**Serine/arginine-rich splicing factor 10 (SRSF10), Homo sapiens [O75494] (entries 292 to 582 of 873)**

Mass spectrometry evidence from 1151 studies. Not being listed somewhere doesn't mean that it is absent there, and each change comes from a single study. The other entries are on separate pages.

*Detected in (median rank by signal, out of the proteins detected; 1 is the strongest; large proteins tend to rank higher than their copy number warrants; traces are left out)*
  HT-1080 cells  no. 1400 of 6600 (4 studies, 670 to 2100)
  activated CD4+ T cells  no. 1100 of 3400 (1 study)
  JeKo-1 cells  no. 1300 of 5500 (1 study)
  SeAx cells  no. 1100 of 3500 (1 study)
  CuFi-5 cells  no. 1100 of 3700 (1 study)
  metastatic pancreatic ductal adenocarcinoma tumor  no. 1500 of 7000 (1 study)
  MCF-7 cells  no. 1200 of 4600 (31 studies, middle half 720 to 1600)
  kidney  no. 1100 of 3400 (4 studies, 790 to 1600)
  granulosa cells  no. 1100 of 4000 (4 studies, 1000 to 2300)
  786-O cells  no. 730 of 1600 (1 study)
  peripheral blood mononuclear cells  no. 1400 of 5900 (5 studies, 940 to 2200)
  pancreatic duct-like organoids  no. 1300 of 5200 (2 studies, 1100 to 1500)
  iPSC-derived astrocytes  no. 1500 of 6800 (4 studies, 410 to 1900)
  Mono-Mac-6 cells  no. 1400 of 6000 (1 study)
  IMR-90 cells  no. 1600 of 7500 (1 study)
  fibroblasts  no. 1500 of 6800 (5 studies, 1000 to 3600)
  HBLAK cells  no. 900 of 2400 (1 study)
  Hs 578T cells  no. 1400 of 5600 (2 studies, 580 to 2200)
  A549 cells  no. 1500 of 6300 (27 studies, middle half 1200 to 2200)
  VM-Cub-1 cells  no. 900 of 2400 (1 study)
  SNU-387 cells  no. 1500 of 6300 (2 studies, 1200 to 1700)
  esophageal epithelium  no. 920 of 2500 (1 study)
  melanoma tumor  no. 960 of 2700 (1 study)
  N/TERT keratinocytes  no. 1300 of 4700 (1 study)
  chronic lymphocytic leukemia cells  no. 1200 of 3800 (3 studies, 750 to 2200)
  MDA-MB-231 cells  no. 1300 of 4800 (32 studies, middle half 810 to 1800)
  exocrine pancreas parenchyma  no. 1400 of 5900 (1 study)
  peripheral blood leukocytes  no. 1200 of 4100 (1 study)
  KMS-34 cells  no. 1300 of 4700 (1 study)
  fibroblastic foci  no. 680 of 1300 (1 study)
  pelvis  no. 1400 of 5400 (1 study)
  glioblastoma stem cells  no. 1000 of 2900 (2 studies, 810 to 1200)
  skin organoid epidermis  no. 1600 of 7100 (1 study)
  Caco-2 cells  no. 1400 of 5200 (3 studies, 1300 to 2100)
  SW480 cells  no. 1600 of 6700 (8 studies, middle half 1200 to 1900)
  Caki-1 cells  no. 790 of 1700 (2 studies, 710 to 870)
  OVSAHO cells  no. 1300 of 5000 (1 study)
  SUM159PT cells  no. 1400 of 5600 (5 studies, 630 to 3800)
  coronary artery endothelial cells  no. 1300 of 4700 (3 studies, 950 to 1700)
  SK-N-BE(2) cells  no. 1600 of 6600 (2 studies, 960 to 2100)
  GAMG cells  no. 1600 of 7000 (2 studies, 1400 to 1800)
  RKO cells  no. 1400 of 5600 (8 studies, middle half 1100 to 2500)
  DKFZ-BT66 cells  no. 1500 of 5700 (1 study)
  umbilical vein endothelial cells  no. 1200 of 4100 (6 studies, 670 to 1900)
  ME-1 cells  no. 1500 of 5800 (1 study)
  imBMEP-A cells  no. 1200 of 3500 (1 study)
  placental villi  no. 1100 of 3200 (1 study)
  RERF-LC-KJ cells  no. 1100 of 3300 (1 study)
  Calu-3 cells  no. 1700 of 7400 (2 studies, 1600 to 1700)
  A549-ACE2 cells (Homo sapiens with Severe acute respiratory syndrome coronavirus 2)  no. 1500 of 5700 (3 studies, 1100 to 1500)
  iPSC-derived skeletal muscle cells  no. 670 of 1200 (1 study)
  U251 cells  no. 1500 of 5400 (3 studies, 1100 to 3400)
  Ewing sarcoma cells  no. 1700 of 7300 (1 study)
  induced neurons  no. 1700 of 7000 (4 studies, 1200 to 3900)
  NIH:OVCAR-3 cells  no. 1400 of 4900 (1 study)
  neuroblastoma cells  no. 1200 of 3800 (1 study)
  astrocytes  no. 1300 of 4000 (2 studies, 1100 to 1400)
  LS180 cells  no. 2100 of 11000 (1 study)
  mature scar  no. 750 of 1400 (1 study)
  lung  no. 1400 of 5300 (6 studies, 420 to 2700)
  alveolar type 2 epithelial cells  no. 1000 of 2600 (1 study)
  iPSC-derived macrophages  no. 1700 of 7200 (2 studies, 610 to 2800)
  BxPC-3 cells  no. 1200 of 3400 (2 studies)
  A549-ACE2 cells  no. 1500 of 5700 (3 studies, 1100 to 1500)
  trigeminal ganglion  no. 960 of 2300 (1 study)
  WM-266-4 cells  no. 1000 of 2500 (1 study)
  keratinocytes  no. 1300 of 4000 (4 studies, 1000 to 2100)
  BJ-5ta cells  no. 1600 of 6400 (1 study)
  Panc-1 cells  no. 1600 of 6200 (6 studies, 520 to 2800)
  placental villi (Homo sapiens with Zika virus)  no. 1200 of 3200 (1 study)
  U1 cells (Homo sapiens with Human immunodeficiency virus 1)  no. 1600 of 6400 (1 study)
  MO3.13 cells  no. 910 of 2000 (3 studies, 710 to 1300)
  teratoma  no. 1200 of 3400 (1 study)
  HFF-1 cells  no. 1400 of 4700 (4 studies, 1200 to 2100)
  limbal epithelial stem cells  no. 1300 of 4100 (1 study)
  PC-3 cells  no. 1600 of 6400 (9 studies, middle half 1500 to 2600)
  conventional CD4+ T cells  no. 1100 of 3000 (1 study)
  transplanted colon organoids  no. 1400 of 4700 (1 study)
  A549-ACE2 cells (Homo sapiens with Severe acute respiratory syndrome-related coronavirus)  no. 1600 of 5700 (1 study)
  mammary xenograft tumor (Homo sapiens with Mus musculus)  no. 1900 of 8100 (1 study)
  skin tumor  no. 1700 of 6500 (1 study)
  head and neck squamous cell carcinoma tumor  no. 2000 of 9200 (1 study)
  exocrine pancreas  no. 1600 of 5800 (2 studies, 1200 to 2000)
  C-28/I2 cells  no. 1300 of 3800 (1 study)
  breast cell lines  no. 1000 of 2300 (1 study)
  KM12 cells  no. 1600 of 5500 (2 studies, 1200 to 1900)
  prostate  no. 1400 of 4700 (2 studies, 1100 to 1800)
  OKF6/TERT1 cells  no. 1400 of 4100 (1 study)
  OV81.2 cells  no. 1800 of 7200 (1 study)
  glioblastoma cells  no. 1500 of 5000 (6 studies, 500 to 2600)
  melanoma  no. 1700 of 6100 (2 studies, 790 to 2600)
  iPSC-derived myoblasts  no. 1600 of 5700 (1 study)
  urinary bladder  no. 1500 of 4600 (1 study)
  NB1 cells  no. 2000 of 8300 (2 studies, 1100 to 2800)
  2102Ep cells  no. 1200 of 3200 (1 study)
  EGI-1 cells  no. 1600 of 5800 (1 study)
  prostate cancer organoids  no. 1800 of 7100 (1 study)
  OCI-Ly1 cells  no. 1900 of 7900 (1 study)
  SKOV3-IP1 cells  no. 1700 of 6300 (1 study)
  WM239A cells  no. 1800 of 7200 (1 study)
  CaOV3 cells  no. 1500 of 5000 (1 study)
  Calu-3 cells (Homo sapiens with Severe acute respiratory syndrome coronavirus 2)  no. 1900 of 7400 (4 studies, 960 to 2200)
  lymphoma cell lines  no. 2100 of 9100 (1 study)
  LNCaP-abl cells  no. 940 of 1900 (1 study)
  pericytes (Homo sapiens with Severe acute respiratory syndrome coronavirus 2)  no. 1800 of 6500 (1 study)
  glioblastoma tumor  no. 1200 of 3100 (1 study)
  U2OS cells  no. 1800 of 6400 (15 studies, middle half 1000 to 2300)
  QBI-293 cells  no. 1800 of 7000 (1 study)
  lung alveoli  no. 900 of 1700 (1 study)
  SK-HEP-1 cells  no. 1300 of 3600 (1 study)
  pancreatic cancer cells  no. 1700 of 6300 (3 studies, 1100 to 1800)
  NCI-H292 cells  no. 1700 of 6000 (1 study)
  meninges  no. 1200 of 3100 (1 study)
  regulatory T cells  no. 1200 of 3100 (1 study)
  pericytes (Homo sapiens with Human immunodeficiency virus 1 with Severe acute respiratory syndrome coronavirus 2)  no. 1800 of 6500 (1 study)
  lung tumor  no. 1400 of 4100 (4 studies, 350 to 2800)
  NB4 cells  no. 1600 of 4900 (2 studies, 1400 to 1700)
  CD8+ CAR-T cells  no. 1800 of 6400 (1 study)
  monocyte-derived macrophages  no. 1700 of 5700 (6 studies, 750 to 3300)
  bone marrow plasma cells  no. 1400 of 3900 (1 study)
  NT2-D1 cells  no. 1600 of 4800 (1 study)
  epithelial cells  no. 1200 of 2900 (1 study)
  A-498 cells  no. 1900 of 7400 (1 study)
  rectal cancer  no. 1400 of 4000 (1 study)
  THP-1 cells (Homo sapiens with Mycobacterium marinum)  no. 1200 of 3100 (1 study)
  tubulointerstitium  no. 820 of 1300 (1 study)
  KURAMOCHI cells  no. 1600 of 5100 (1 study)
  MDA-MB-415 cells  no. 1400 of 4000 (1 study)
  urothelial tumor cells  no. 1400 of 3700 (1 study)
  HFFF2 cells (Homo sapiens with Human betaherpesvirus 5)  no. 1900 of 6800 (1 study)
  A549 cells (Homo sapiens with Severe acute respiratory syndrome coronavirus 2)  no. 1500 of 4100 (4 studies, 1300 to 2300)
  naive pluripotent stem cells  no. 1500 of 4300 (1 study)
  RPE1 cells  no. 1300 of 3000 (5 studies, 740 to 1700)
  HaCaT cells  no. 1100 of 2500 (7 studies, 420 to 1700)
  T2 cells  no. 1600 of 4700 (1 study)
  CA1 region of hippocampus  no. 1700 of 5300 (1 study)
  ovarian tumor  no. 2000 of 7300 (3 studies, 1900 to 2400)
  glomerulus  no. 1200 of 2900 (2 studies, 1100 to 1400)
  urothelial cells  no. 2000 of 7500 (1 study)
  glioblastoma primary cells  no. 1300 of 3200 (1 study)
  hepatocytes  no. 1600 of 4500 (5 studies, 1400 to 2500)
  high-grade glioma  no. 1400 of 3500 (2 studies, 390 to 2300)
  B cells  no. 1600 of 4900 (2 studies, 1400 to 1800)
  LS1034 cells  no. 2100 of 7900 (1 study)
  cancer cell lines  no. 1900 of 6900 (2 studies, 1800 to 2100)
  midbrain organoids  no. 1500 of 4400 (2 studies, 770 to 2300)
  pancreatic tumor  no. 2100 of 8200 (2 studies, 1100 to 3100)
  urothelial cells (Homo sapiens with BK polyomavirus)  no. 2000 of 7500 (1 study)
  ARPE-19 cells  no. 1900 of 6600 (2 studies, 1600 to 2200)
  skull  no. 1500 of 4200 (2 studies, 780 to 2300)
  dermal fibroblasts  no. 1800 of 5800 (7 studies, 1300 to 2500)
  lung airway cells  no. 920 of 1500 (1 study)
  breast tumor  no. 1500 of 4100 (7 studies, 650 to 2100)
  BT-20 cells  no. 1900 of 6000 (2 studies, 1200 to 2500)
  BT12 cells  no. 1200 of 2400 (1 study)
  endothelial cells  no. 1600 of 4300 (1 study)
  NCM460 cells  no. 880 of 1300 (1 study)
  MDA-MB-468 cells  no. 1900 of 6200 (4 studies, 840 to 3600)
  nasal epithelium ALI culture (Homo sapiens with Severe acute respiratory syndrome coronavirus 2)  no. 1600 of 4300 (1 study)
  skin fibroblasts  no. 1600 of 4500 (6 studies, 1100 to 2200)
  renal proximal tubular epithelial cells  no. 2100 of 7500 (1 study)
  SK-OV-3 cells  no. 1500 of 3900 (5 studies, 640 to 1700)
  GSC456 glioblastoma stem cells  no. 2000 of 7000 (1 study)
  KGN cells  no. 1600 of 4100 (3 studies, 690 to 1600)
  renal proximal tubular epithelial cells (Homo sapiens with BK polyomavirus)  no. 2100 of 7500 (1 study)
  synovial fibroblasts  no. 1600 of 4100 (2 studies, 800 to 2300)
  LNCaP cells  no. 1700 of 5000 (8 studies, middle half 1400 to 2100)
  IMR-32 cells  no. 1400 of 3200 (1 study)
  iPSC-derived cortical neurons  no. 1800 of 5500 (2 studies, 1200 to 2500)
  A673 cells  no. 1900 of 5900 (2 studies, 1300 to 2500)
  Ewing sarcoma xenograft tumors (Homo sapiens with Mus musculus)  no. 1800 of 5600 (1 study)
  nasal epithelium ALI culture  no. 1600 of 4300 (1 study)
  dentate gyrus  no. 1700 of 4900 (1 study)
  cervical squamous cell carcinoma cells  no. 2000 of 6300 (1 study)
  AC16 cells  no. 2000 of 6500 (2 studies, 1600 to 2400)
  pancreatic stroma  no. 1800 of 5300 (1 study)
  CD4+CCR6+ T cells  no. 1800 of 5000 (1 study)
  HFFF2 cells  no. 2100 of 6700 (1 study)
  myotubes  no. 1500 of 3700 (2 studies, 1300 to 1700)
  C1R cells  no. 1200 of 2200 (1 study)
  iPSC-derived astrocytes (Homo sapiens with JC polyomavirus)  no. 2200 of 7600 (1 study)
  neutrophils  no. 1800 of 5000 (1 study)
  SGBS preadipocytes  no. 1300 of 2600 (1 study)
  low-grade serous ovarian carcinoma cell lines  no. 1900 of 5500 (1 study)
  OECM-1 cells  no. 2100 of 6700 (1 study)
  hippocampus  no. 1800 of 5300 (1 study)
  organotypic epidermis  no. 2100 of 6700 (1 study)
  RD cells (Homo sapiens with Enterovirus A71)  no. 1300 of 2600 (1 study)
  iPSC-derived microglia  no. 2000 of 6500 (3 studies, 1600 to 2600)
  SW48 cells  no. 1500 of 3400 (1 study)
  HGEK-16 gingival keratinocytes (Homo sapiens with Aggregatibacter aphrophilus with Aggregatibacter actinomycetemcomitans)  no. 1500 of 3300 (1 study)
  QH cells  no. 1500 of 3500 (1 study)
  bone marrow mesenchymal stem cells  no. 1900 of 5500 (2 studies, 1100 to 2700)
  A549 cells (Homo sapiens with Simian adenovirus Y25 with Severe acute respiratory syndrome coronavirus 2)  no. 2100 of 6400 (1 study)
  colon  no. 1700 of 4400 (5 studies, 920 to 2100)
  brain microvascular endothelial cells  no. 1800 of 4900 (5 studies, 1700 to 2100)
  breast  no. 2100 of 6600 (2 studies, 1300 to 2900)
  C3A cells  no. 1500 of 3400 (1 study)
  soleus muscle  no. 2000 of 5800 (1 study)
  HFF-1 cells (Homo sapiens with Human betaherpesvirus 5)  no. 1900 of 5100 (1 study)
  ABC-1 cells  no. 1500 of 3300 (1 study)
  pericytes  no. 2100 of 6500 (1 study)
  H1688 cells  no. 1200 of 2200 (1 study)
  SK-MEL-28 cells  no. 2200 of 7000 (2 studies, 1200 to 3200)
  tonsil  no. 1900 of 5000 (1 study)
  RC-K8 cells  no. 2300 of 7800 (1 study)
  AML blasts  no. 2000 of 5800 (2 studies, 790 to 3200)
  bone marrow leukemic blasts  no. 1200 of 2200 (1 study)
  bronchial epithelial cells  no. 2000 of 5500 (1 study)
  Caco-2 cells (Homo sapiens with Severe acute respiratory syndrome coronavirus 2)  no. 1900 of 5100 (4 studies, 1100 to 2200)
  T24 cells  no. 1500 of 3000 (3 studies, 1200 to 1500)
  HPAC cells  no. 1800 of 4300 (2 studies, 1300 to 2200)
  H226 cells  no. 1500 of 3100 (1 study)
  triple-negative breast cancer cells  no. 1300 of 2300 (1 study)
  neural stem cell spheroids  no. 1400 of 2600 (1 study)
  Ishikawa cells  no. 2000 of 5400 (2 studies)
  MCF7-TR cells  no. 1500 of 3100 (1 study)
  AsPC-1 cells  no. 1700 of 4000 (3 studies, 1500 to 2100)
  HGEK-16 gingival keratinocytes  no. 1500 of 3100 (1 study)
  heart  no. 1800 of 4200 (3 studies, 1500 to 2000)
  intracellular in epithelial cells (Pseudomonas aeruginosa with Homo sapiens)  no. 1800 of 4200 (1 study)
  osteosarcoma cells  no. 2300 of 7100 (1 study)
  giant cell tumor of bone cells  no. 2300 of 7000 (1 study)
  LM3 cells  no. 2000 of 5300 (1 study)
  vertebra  no. 2100 of 5700 (1 study)
  skin-derived mast cells  no. 1800 of 4100 (1 study)
  testis  no. 1800 of 3900 (2 studies, 550 to 3000)
  NCH82 cells  no. 1400 of 2600 (1 study)
  bronchial epithelial cells (Homo sapiens with Severe acute respiratory syndrome-related coronavirus)  no. 2100 of 5400 (1 study)
  cardiac fibroblasts  no. 1800 of 3900 (1 study)
  iPSC-derived dopaminergic neurons  no. 2700 of 8800 (1 study)
  carotid atherosclerotic plaque  no. 1900 of 4400 (1 study)
  bronchial epithelial cells (Homo sapiens with Severe acute respiratory syndrome coronavirus 2)  no. 2100 of 5400 (1 study)
  monocytes (Homo sapiens with Zika virus)  no. 1500 of 2800 (1 study)
  entorhinal cortex  no. 2000 of 4800 (1 study)
  pancreatic β-like cell spheroids  no. 1400 of 2400 (1 study)
  mesenchymal stem cells  no. 2000 of 4800 (4 studies, 640 to 4200)
  Hep3B2.1-7 cells  no. 2300 of 6600 (1 study)
  trophoblast stem cells  no. 2100 of 5200 (2 studies, 1800 to 2400)
  1321N1 cells  no. 3000 of 11000 (1 study)
  CD3+ T cells  no. 1600 of 3100 (1 study)
  foreskin fibroblasts  no. 2100 of 5100 (2 studies, 1600 to 2600)
  myoblasts  no. 1700 of 3400 (1 study)
  CHLA-266 cells  no. 1500 of 2700 (1 study)
  A549-hACE2 cells (Homo sapiens with Severe acute respiratory syndrome coronavirus 2)  no. 2400 of 6700 (1 study)
  HGEK-16 gingival keratinocytes (Homo sapiens with Aggregatibacter aphrophilus)  no. 1700 of 3300 (1 study)
  olfactory mucosa  no. 1700 of 3300 (1 study)
  GP2d cells  no. 2300 of 6200 (1 study)
  iPSC-derived midbrain dopaminergic neurons  no. 2500 of 6800 (2 studies, 740 to 4200)
  perirhinal cortex  no. 2100 of 4900 (1 study)
  skin  no. 2100 of 4700 (5 studies, 1600 to 2700)
  bone marrow mesenchymal stromal cells  no. 2300 of 5800 (1 study)
  MUTZ-3 cells  no. 1900 of 4200 (1 study)
  colon goblet cells  no. 2500 of 6800 (1 study)
  A549-hACE2 cells  no. 2500 of 6700 (1 study)
  MEL202 R625G-DEG cells  no. 2700 of 7900 (1 study)
  colon mucosa  no. 1800 of 3700 (4 studies, 1500 to 2300)
  SUIT-2 cells  no. 1500 of 2500 (1 study)
  NCI-H838 cells  no. 1700 of 3100 (1 study)
  cholangiocytes  no. 2600 of 7500 (1 study)
  LN-229 cells  no. 1600 of 2900 (1 study)
  ovarian carcinoma  no. 2000 of 4400 (1 study)
  kidney tubulointerstitium  no. 2500 of 6800 (1 study)
  differentiated neurons  no. 1700 of 3200 (1 study)
  SNU-423 cells  no. 2500 of 6600 (1 study)
  intrahepatic cholangiocarcinoma cell lines  no. 1600 of 2700 (1 study)
  cancer-associated fibroblasts  no. 2500 of 6700 (2 studies, 2400 to 2700)
  monocyte-derived mature dendritic cells (Homo sapiens with Human alphaherpesvirus 1)  no. 1900 of 3900 (1 study)
  HFF-1 cells (Homo sapiens with Monkeypox virus)  no. 1700 of 3000 (1 study)
  liver spheroids  no. 2400 of 5900 (1 study)
  myospheres  no. 1500 of 2500 (1 study)
  neural stem cells  no. 2900 of 8400 (2 studies, 1100 to 4600)
  middle temporal gyrus  no. 1800 of 3200 (1 study)
  myoblasts (Homo sapiens with Zika virus)  no. 1800 of 3300 (1 study)
  Huh7 cells (Homo sapiens with Severe acute respiratory syndrome coronavirus 2)  no. 2400 of 5900 (2 studies, 1700 to 3200)
  primary hepatocytes  no. 2300 of 5400 (2 studies, 2100 to 2500)
  sensorimotor cortex  no. 1800 of 3200 (1 study)
  cerebellum  no. 1900 of 3700 (3 studies, 1800 to 2400)
  LN-18 cells  no. 1500 of 2300 (1 study)
  cerebral cortex  no. 2400 of 5500 (4 studies, 190 to 4100)
  small airway  no. 1600 of 2600 (1 study)
  neuroepithelial stem cells  no. 1800 of 3200 (1 study)
  stem cell-derived cardiomyocyte aggregates  no. 2000 of 4000 (1 study)
  Hs 766T cells  no. 1700 of 2700 (1 study)
  dental pulp stem cells  no. 2100 of 4400 (1 study)
  293T cells  no. 2400 of 5400 (2 studies, 1200 to 3600)
  SaOS-2 cells  no. 2400 of 5400 (2 studies, 1300 to 3400)
  craniopharyngioma  no. 2000 of 3600 (1 study)
  Huh7 cells (Homo sapiens with SARS coronavirus)  no. 2600 of 6500 (1 study)
  K029A cells  no. 2600 of 6600 (1 study)
  brain  no. 2300 of 5100 (3 studies, 1900 to 2500)